== Obp83cd – Odorant-binding protein 83cd, Drosophila melanogaster ==

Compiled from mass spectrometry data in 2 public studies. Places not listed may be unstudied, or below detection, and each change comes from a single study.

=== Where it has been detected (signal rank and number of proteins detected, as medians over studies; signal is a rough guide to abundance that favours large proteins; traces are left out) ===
larva	rank 3000 of 5000 (1 study)

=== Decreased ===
P. entomophila infection (6 h) vs uninfected [dissected guts of adult male Drosophila melanogaster]: 1.7× (n=5)
P. entomophila infection (16 h) vs uninfected [dissected guts of adult male Drosophila melanogaster]: 2.1× (n=5)
P. entomophila infection (16 h) vs uninfected [dissected guts of adult female Drosophila melanogaster]: 2× (n=5)